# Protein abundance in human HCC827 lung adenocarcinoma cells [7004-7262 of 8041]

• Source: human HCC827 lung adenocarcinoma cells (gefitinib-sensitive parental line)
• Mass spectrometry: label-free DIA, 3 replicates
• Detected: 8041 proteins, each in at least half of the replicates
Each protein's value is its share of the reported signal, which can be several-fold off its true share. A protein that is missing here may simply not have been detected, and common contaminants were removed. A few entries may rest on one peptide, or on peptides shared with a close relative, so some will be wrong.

7004. ZBTB7A Zinc finger and BTB domain-containing protein 7A [5.5 ppm]
7005. MRFAP1L2 MORF4 family associated protein 1 like 2 [5.5 ppm, found in 2 of 3]
7006. ZFAND3 AN1-type zinc finger protein 3 [5.5 ppm, found in 2 of 3]
7007. ANAPC10 Anaphase-promoting complex subunit 10 [5.5 ppm]
7008. ATG13 Autophagy-related protein 13 [5.4 ppm]
7009. AKTIP AKT-interacting protein [5.4 ppm]
7010. FN3K Fructosamine-3-kinase [5.4 ppm]
7011. FAM8A1 Protein FAM8A1 [5.4 ppm]
7012. PARP16 Protein mono-ADP-ribosyltransferase PARP16 [5.4 ppm, found in 2 of 3]
7013. CYP2J2 Cytochrome P450 2J2 [5.4 ppm]
7014. BCL2L15 Bcl-2-like protein 15 [5.4 ppm]
7015. SLC50A1 Sugar transporter SWEET1 [5.4 ppm, found in 2 of 3]
7016. KIAA0513 Uncharacterized protein KIAA0513 [5.4 ppm, found in 2 of 3]
7017. KIAA1143 Uncharacterized protein KIAA1143 [5.4 ppm]
7018. PAIP2 Polyadenylate-binding protein-interacting protein 2 [5.4 ppm]
7019. ZNF267 Zinc finger protein 267 [5.4 ppm]
7020. SLC6A6 Sodium- and chloride-dependent taurine transporter [5.4 ppm]
7021. MEGF8 Multiple epidermal growth factor-like domains protein 8 [5.4 ppm]
7022. SDCBP2 Syntenin-2 [5.4 ppm]
7023. MLLT6 Protein AF-17 [5.4 ppm]
7024. ZFP36L2 mRNA decay activator protein ZFP36L2 [5.4 ppm]
7025. TEFM Transcription elongation factor, mitochondrial [5.4 ppm]
7026. CRTC1 CREB-regulated transcription coactivator 1 [5.4 ppm]
7027. IGF2 Insulin-like growth factor 2 [5.4 ppm, found in 2 of 3]
7028. PCGF3 Polycomb group RING finger protein 3 [5.4 ppm]
7029. CYREN Cell cycle regulator of non-homologous end joining [5.3 ppm, found in 2 of 3]
7030. PLEKHS1 Pleckstrin homology domain-containing family S member 1 [5.3 ppm]
7031. BORA Protein aurora borealis [5.3 ppm, found in 2 of 3]
7032. ITPK1 Inositol-tetrakisphosphate 1-kinase [5.3 ppm, found in 2 of 3]
7033. CDKN3 Cyclin-dependent kinase inhibitor 3 [5.3 ppm]
7034. BNIP3 BCL2/adenovirus E1B 19 kDa protein-interacting protein 3 [5.3 ppm]
7035. GCHFR GTP cyclohydrolase 1 feedback regulatory protein [5.3 ppm]
7036. HMGN3 High mobility group nucleosome-binding domain-containing protein 3 [5.3 ppm]
7037. HGFAC Hepatocyte growth factor activator serine protease [5.3 ppm]
7038. MARVELD3 MARVEL domain-containing protein 3 [5.3 ppm]
7039. ABCG2 Broad substrate specificity ATP-binding cassette transporter ABCG2 [5.3 ppm]
7040. C1orf198 Uncharacterized protein C1orf198 [5.3 ppm]
7041. FIRRM FIGNL1-interacting regulator of recombination and mitosis [5.3 ppm]
7042. TMEM134 Transmembrane protein 134 [5.3 ppm]
7043. EAPP E2F-associated phosphoprotein [5.3 ppm]
7044. MFSD8 Major facilitator superfamily domain-containing protein 8 [5.3 ppm]
7045. PPP1R14D Protein phosphatase 1 regulatory subunit 14D [5.2 ppm]
7046. BAK1 Bcl-2 homologous antagonist/killer [5.2 ppm]
7047. AP4M1 AP-4 complex subunit mu-1 [5.2 ppm]
7048. PRKD2 Serine/threonine-protein kinase D2 [5.2 ppm]
7049. TMEM184A Transmembrane protein 184A [5.2 ppm]
7050. SS18 Protein SSXT [5.2 ppm]
7051. CD99 CD99 antigen [5.2 ppm]
7052. SRSF12 Serine/arginine-rich splicing factor 12 [5.2 ppm, found in 2 of 3]
7053. MTMR10 Myotubularin-related protein 10 [5.2 ppm, found in 2 of 3]
7054. LPIN2 Phosphatidate phosphatase LPIN2 [5.2 ppm, found in 2 of 3]
7055. PLEKHG3 Pleckstrin homology domain-containing family G member 3 [5.2 ppm]
7056. MCM10 Protein MCM10 homolog [5.2 ppm, found in 2 of 3]
7057. SIRT3 NAD-dependent protein deacetylase sirtuin-3, mitochondrial [5.2 ppm]
7058. NAA38 N-alpha-acetyltransferase 38, NatC auxiliary subunit [5.2 ppm]
7059. RMI2 RecQ-mediated genome instability protein 2 [5.1 ppm]
7060. AMY1B/AMY1C/AMY1A/… Alpha-amylase 1B [5.1 ppm]
7061. POMK Protein O-mannose kinase [5.1 ppm]
7062. MT-ND3 NADH-ubiquinone oxidoreductase chain 3 [5.1 ppm]
7063. COQ4 Ubiquinone biosynthesis protein COQ4 homolog, mitochondrial [5.1 ppm]
7064. ST8SIA4 CMP-N-acetylneuraminate-poly-alpha-2,8-sialyltransferase [5.1 ppm]
7065. UNK RING finger protein unkempt homolog [5.1 ppm]
7066. ZNF330 Zinc finger protein 330 [5.1 ppm]
7067. SLC9A1 Sodium/hydrogen exchanger 1 [5.1 ppm]
7068. MAF1 Repressor of RNA polymerase III transcription MAF1 homolog [5.1 ppm]
7069. GALC Galactocerebrosidase [5.1 ppm]
7070. ICOSLG ICOS ligand [5.1 ppm, found in 2 of 3]
7071. KDM5B Lysine-specific demethylase 5B [5.1 ppm]
7072. PHLDA3 Pleckstrin homology-like domain family A member 3 [5.1 ppm, found in 2 of 3]
7073. SCYL3 Protein-associating with the carboxyl-terminal domain of ezrin [5.1 ppm]
7074. KCTD10 BTB/POZ domain-containing adapter for CUL3-mediated RhoA degradation protein 3 [5.1 ppm]
7075. PANK1 Pantothenate kinase 1 [5.1 ppm, found in 2 of 3]
7076. CEP85 Centrosomal protein of 85 kDa [5.1 ppm]
7077. MYH11 Myosin-11 [5.1 ppm]
7078. COX18 Cytochrome c oxidase assembly protein COX18, mitochondrial [5 ppm]
7079. ELOVL7 Very long chain fatty acid elongase 7 [5 ppm]
7080. ANAPC13 Anaphase-promoting complex subunit 13 [5 ppm, found in 2 of 3]
7081. TMEM181 Transmembrane protein 181 [5 ppm]
7082. CTSH Pro-cathepsin H [5 ppm]
7083. STC2 Stanniocalcin-2 [5 ppm]
7084. TMEM87B Transmembrane protein 87B [5 ppm]
7085. EPB41L4B Band 4.1-like protein 4B [5 ppm]
7086. FGFR1OP2 FGFR1 oncogene partner 2 [5 ppm]
7087. DENND2B DENN domain-containing protein 2B [5 ppm]
7088. FZD6 Frizzled-6 [5 ppm]
7089. HMOX1 Heme oxygenase 1 [5 ppm]
7090. ZNF680 Zinc finger protein 680 [5 ppm, found in 2 of 3]
7091. CENPT Centromere protein T [5 ppm]
7092. CDC37L1 Hsp90 co-chaperone Cdc37-like 1 [5 ppm]
7093. ALG14 UDP-N-acetylglucosamine transferase subunit ALG14 [5 ppm]
7094. CLSTN1 Calsyntenin-1 [5 ppm]
7095. MCOLN1 Mucolipin-1 [5 ppm]
7096. POC1A POC1 centriolar protein homolog A [4.9 ppm]
7097. ANAPC11 Anaphase-promoting complex subunit 11 [4.9 ppm]
7098. PDE4D 3',5'-cyclic-AMP phosphodiesterase 4D [4.9 ppm, found in 2 of 3]
7099. RP9 Retinitis pigmentosa 9 protein [4.9 ppm]
7100. RAB4B Ras-related protein Rab-4B [4.9 ppm]
7101. ARHGAP42 Rho GTPase-activating protein 42 [4.9 ppm]
7102. PRKCZ Protein kinase C zeta type [4.9 ppm]
7103. CPNE8 Copine-8 [4.9 ppm]
7104. PRELID3B PRELI domain containing protein 3B [4.9 ppm]
7105. RASSF3 Ras association domain-containing protein 3 [4.9 ppm]
7106. CARD6 Caspase recruitment domain-containing protein 6 [4.9 ppm]
7107. SUDS3 Sin3 histone deacetylase corepressor complex component SDS3 [4.9 ppm]
7108. PXMP2 Peroxisomal membrane protein 2 [4.8 ppm]
7109. SERINC5 Serine incorporator 5 [4.8 ppm, found in 2 of 3]
7110. ZNF121 Zinc finger protein 121 [4.8 ppm]
7111. MED7 Mediator of RNA polymerase II transcription subunit 7 [4.8 ppm]
7112. ZNF146 Zinc finger protein OZF [4.8 ppm]
7113. CLN3 Battenin [4.8 ppm]
7114. CWC25 Pre-mRNA-splicing factor CWC25 homolog [4.8 ppm]
7115. LYST Lysosomal-trafficking regulator [4.8 ppm, found in 2 of 3]
7116. DNAJC30 DnaJ homolog subfamily C member 30, mitochondrial [4.8 ppm]
7117. ELF2 ETS-related transcription factor Elf-2 [4.8 ppm]
7118. ZCCHC17 Zinc finger CCHC domain-containing protein 17 [4.8 ppm]
7119. ING2 Inhibitor of growth protein 2 [4.8 ppm]
7120. SNRNP35 U11/U12 small nuclear ribonucleoprotein 35 kDa protein [4.8 ppm, found in 2 of 3]
7121. SNAPC3 snRNA-activating protein complex subunit 3 [4.8 ppm]
7122. LENG1 Leukocyte receptor cluster member 1 [4.8 ppm]
7123. FCGRT IgG receptor FcRn large subunit p51 [4.8 ppm]
7124. EMC9 ER membrane protein complex subunit 9 [4.7 ppm]
7125. CPEB4 Cytoplasmic polyadenylation element-binding protein 4 [4.7 ppm]
7126. ZNF823 Zinc finger protein 823 [4.7 ppm]
7127. NKIRAS1 NF-kappa-B inhibitor-interacting Ras-like protein 1 [4.7 ppm, found in 2 of 3]
7128. SMDT1 Essential MCU regulator, mitochondrial [4.7 ppm]
7129. MTURN Maturin [4.7 ppm, found in 2 of 3]
7130. TUBB8B Tubulin beta 8B [4.7 ppm]
7131. WDTC1 WD and tetratricopeptide repeats protein 1 [4.7 ppm]
7132. RUNX2 Runt-related transcription factor 2 [4.7 ppm]
7133. RILPL1 RILP-like protein 1 [4.7 ppm]
7134. DDX11 ATP-dependent DNA helicase DDX11 [4.7 ppm]
7135. S100A4 Protein S100-A4 [4.7 ppm]
7136. ANKRD54 Ankyrin repeat domain-containing protein 54 [4.7 ppm, found in 2 of 3]
7137. GLT8D1 Glycosyltransferase 8 domain-containing protein 1 [4.7 ppm]
7138. CTDNEP1 CTD nuclear envelope phosphatase 1 [4.7 ppm]
7139. STEAP1 STEAP1 protein [4.7 ppm]
7140. CSNK1G2 Casein kinase I isoform gamma-2 [4.7 ppm]
7141. ASXL2 Putative Polycomb group protein ASXL2 [4.7 ppm]
7142. SPATA13 Spermatogenesis-associated protein 13 [4.7 ppm, found in 2 of 3]
7143. MICAL1 [F-actin]-monooxygenase MICAL1 [4.7 ppm]
7144. HSD3B7 3 beta-hydroxysteroid dehydrogenase type 7 [4.6 ppm]
7145. TMUB2 Transmembrane and ubiquitin-like domain-containing protein 2 [4.6 ppm]
7146. NOPCHAP1 NOP protein chaperone 1 [4.6 ppm]
7147. DCAF15 DDB1- and CUL4-associated factor 15 [4.6 ppm]
7148. CENPL Centromere protein L [4.6 ppm]
7149. CRB3 Protein crumbs homolog 3 [4.6 ppm]
7150. CSNK1G1 Casein kinase I isoform gamma-1 [4.6 ppm]
7151. PGAP6 Post-GPI attachment to proteins factor 6 [4.6 ppm]
7152. AMZ2 Archaemetzincin-2 [4.6 ppm]
7153. NUDT16L1 Tudor-interacting repair regulator protein [4.6 ppm]
7154. CHPT1 Cholinephosphotransferase 1 [4.6 ppm]
7155. KLF16 Krueppel-like factor 16 [4.6 ppm]
7156. GFRA3 GDNF family receptor alpha-3 [4.6 ppm]
7157. CES2 Cocaine esterase [4.6 ppm]
7158. NAPEPLD N-acyl-phosphatidylethanolamine-hydrolyzing phospholipase D [4.6 ppm, found in 2 of 3]
7159. TTC39A Tetratricopeptide repeat protein 39A [4.5 ppm]
7160. BAD Bcl2-associated agonist of cell death [4.5 ppm]
7161. COL4A1 Collagen alpha-1(IV) chain [4.5 ppm, found in 2 of 3]
7162. USP37 Ubiquitin carboxyl-terminal hydrolase 37 [4.5 ppm]
7163. TGFB1 Transforming growth factor beta-1 proprotein [4.5 ppm]
7164. ZNF410 Zinc finger protein 410 [4.5 ppm, found in 2 of 3]
7165. TMEM102 Transmembrane protein 102 [4.5 ppm]
7166. MAST3 Microtubule-associated serine/threonine-protein kinase 3 [4.5 ppm]
7167. MTRF1L Peptide chain release factor 1-like, mitochondrial [4.5 ppm, found in 2 of 3]
7168. TOR2A Torsin-2A [4.5 ppm]
7169. COMMD7 COMM domain-containing protein 7 [4.5 ppm]
7170. GNA12 Guanine nucleotide-binding protein subunit alpha-12 [4.5 ppm]
7171. RSRC1 Serine/Arginine-related protein 53 [4.5 ppm, found in 2 of 3]
7172. ASB1 Ankyrin repeat and SOCS box protein 1 [4.5 ppm]
7173. MCFD2 Multiple coagulation factor deficiency protein 2 [4.5 ppm]
7174. SLC37A3 Sugar phosphate exchanger 3 [4.4 ppm]
7175. RBL1 Retinoblastoma-like protein 1 [4.4 ppm]
7176. PANX1 Pannexin-1 [4.4 ppm]
7177. CARD10 Caspase recruitment domain-containing protein 10 [4.4 ppm]
7178. TM2D2 TM2 domain-containing protein 2 [4.4 ppm]
7179. LRRC58 Leucine-rich repeat-containing protein 58 [4.4 ppm]
7180. MEGF9 Multiple epidermal growth factor-like domains protein 9 [4.4 ppm]
7181. CUEDC1 CUE domain-containing protein 1 [4.4 ppm]
7182. ZNF581 Zinc finger protein 581 [4.4 ppm]
7183. ACTR3B Actin-related protein 3B [4.4 ppm]
7184. RAB6B Ras-related protein Rab-6B [4.4 ppm, found in 2 of 3]
7185. OGFOD2 2-oxoglutarate and iron-dependent oxygenase domain-containing protein 2 [4.4 ppm]
7186. AGPAT4 1-acyl-sn-glycerol-3-phosphate acyltransferase delta [4.4 ppm]
7187. SELENOK Selenoprotein K [4.4 ppm]
7188. ZC3H12A Endoribonuclease ZC3H12A [4.3 ppm]
7189. GPR180 Integral membrane protein GPR180 [4.3 ppm]
7190. ISG20 Interferon-stimulated gene 20 kDa protein [4.3 ppm]
7191. RNF170 E3 ubiquitin-protein ligase RNF170 [4.3 ppm]
7192. ZNF609 Zinc finger protein 609 [4.3 ppm]
7193. RNF126 E3 ubiquitin-protein ligase RNF126 [4.3 ppm]
7194. CDC7 Cell division cycle 7-related protein kinase [4.3 ppm]
7195. ZMIZ2 Zinc finger MIZ domain-containing protein 2 [4.3 ppm]
7196. ITPRIPL2 Inositol 1,4,5-trisphosphate receptor-interacting protein-like 2 [4.3 ppm]
7197. ERBB3 Receptor tyrosine-protein kinase erbB-3 [4.3 ppm]
7198. PXMP4 Peroxisomal membrane protein 4 [4.3 ppm]
7199. CUTC Copper homeostasis protein cutC homolog [4.2 ppm]
7200. FAM169A Soluble lamin-associated protein of 75 kDa [4.2 ppm]
7201. ARMC7 Armadillo repeat-containing protein 7 [4.2 ppm]
7202. TMEM175 Endosomal/lysosomal proton channel TMEM175 [4.2 ppm, found in 2 of 3]
7203. USP54 Ubiquitin carboxyl-terminal hydrolase 54 [4.2 ppm]
7204. PUS10 tRNA pseudouridine synthase Pus10 [4.2 ppm, found in 2 of 3]
7205. TNFAIP8 Tumor necrosis factor alpha-induced protein 8 [4.2 ppm]
7206. FZR1 Fizzy-related protein homolog [4.2 ppm, found in 2 of 3]
7207. KAT14 Cysteine-rich protein 2-binding protein [4.2 ppm, found in 2 of 3]
7208. SLC25A21 Mitochondrial 2-oxodicarboxylate carrier [4.2 ppm]
7209. PLAAT3 Phospholipase A and acyltransferase 3 [4.2 ppm, found in 2 of 3]
7210. ZNF544 Zinc finger protein 544 [4.2 ppm]
7211. ZNF888 Zinc finger protein 888 [4.1 ppm, found in 2 of 3]
7212. CCNF Cyclin-F [4.1 ppm]
7213. CCHCR1 Coiled-coil alpha-helical rod protein 1 [4.1 ppm]
7214. HIRIP3 HIRA-interacting protein 3 [4.1 ppm]
7215. CALB2 Calretinin [4.1 ppm, found in 2 of 3]
7216. SLC35D2 Nucleotide sugar transporter SLC35D2 [4.1 ppm]
7217. TM7SF2 Delta(14)-sterol reductase TM7SF2 [4.1 ppm]
7218. ZFYVE21 Zinc finger FYVE domain-containing protein 21 [4.1 ppm]
7219. FBXO45 F-box/SPRY domain-containing protein 1 [4.1 ppm]
7220. LAMP3 Lysosome-associated membrane glycoprotein 3 [4.1 ppm]
7221. ITM2C Integral membrane protein 2C [4.1 ppm]
7222. MILR1 Allergin-1 [4.1 ppm]
7223. RPAIN RPA-interacting protein [4.1 ppm]
7224. SIKE1 Suppressor of IKBKE 1 [4.1 ppm]
7225. ZFYVE1 Zinc finger FYVE domain-containing protein 1 [4.1 ppm]
7226. BAZ2B Bromodomain adjacent to zinc finger domain protein 2B [4 ppm]
7227. MAD2L2 Mitotic spindle assembly checkpoint protein MAD2B [4 ppm]
7228. CEACAM5 Cell adhesion molecule CEACAM5 [4 ppm]
7229. GORAB RAB6-interacting golgin [4 ppm]
7230. STMN2 Stathmin-2 [4 ppm, found in 2 of 3]
7231. GABPB1 GA-binding protein subunit beta-1 [4 ppm]
7232. HYCC1 Hyccin [4 ppm]
7233. HLA-E HLA class I histocompatibility antigen, alpha chain E [4 ppm, found in 2 of 3]
7234. DCAF16 DDB1- and CUL4-associated factor 16 [4 ppm]
7235. ACTN3 Alpha-actinin-3 [4 ppm]
7236. RFX5 DNA-binding protein RFX5 [4 ppm]
7237. SLC22A3 Solute carrier family 22 member 3 [4 ppm, found in 2 of 3]
7238. UBXN8 UBX domain-containing protein 8 [4 ppm]
7239. ENOX2 Ecto-NOX disulfide-thiol exchanger 2 [4 ppm]
7240. ZNF681 Zinc finger protein 681 [4 ppm, found in 2 of 3]
7241. TOPORS E3 ubiquitin-protein ligase Topors [4 ppm]
7242. AGFG2 Arf-GAP domain and FG repeat-containing protein 2 [4 ppm]
7243. ARL8A ADP-ribosylation factor-like protein 8A [4 ppm]
7244. ZBTB44 Zinc finger and BTB domain-containing protein 44 [4 ppm]
7245. SLC29A3 Equilibrative nucleoside transporter 3 [4 ppm]
7246. TMEM51 Transmembrane protein 51 [4 ppm]
7247. RMI1 RecQ-mediated genome instability protein 1 [4 ppm]
7248. MFHAS1 Malignant fibrous histiocytoma-amplified sequence 1 [3.9 ppm]
7249. TDRD3 Tudor domain-containing protein 3 [3.9 ppm]
7250. CX3CL1 Fractalkine [3.9 ppm]
7251. PPFIBP2 Liprin-beta-2 [3.9 ppm]
7252. GOLM2 Protein GOLM2 [3.9 ppm, found in 2 of 3]
7253. POLB DNA polymerase beta [3.9 ppm, found in 2 of 3]
7254. MFSD9 Major facilitator superfamily domain-containing protein 9 [3.9 ppm]
7255. RCBTB2/RCBTB1 RCC1 and BTB domain-containing protein 2 [3.9 ppm, found in 2 of 3]
7256. CENPA Histone H3-like centromeric protein A [3.9 ppm]
7257. MFSD11 UNC93-like protein MFSD11 [3.9 ppm]
7258. AMOTL1 Angiomotin-like protein 1 [3.9 ppm, found in 2 of 3]
7259. CMTR2 Cap-specific mRNA (nucleoside-2'-O-)-methyltransferase 2 [3.9 ppm]
7260. AP5S1 AP-5 complex subunit sigma-1 [3.9 ppm]
7261. JAG2 Protein jagged-2 [3.9 ppm, found in 2 of 3]
7262. BRWD1 Bromodomain and WD repeat-containing protein 1 [3.9 ppm, found in 2 of 3]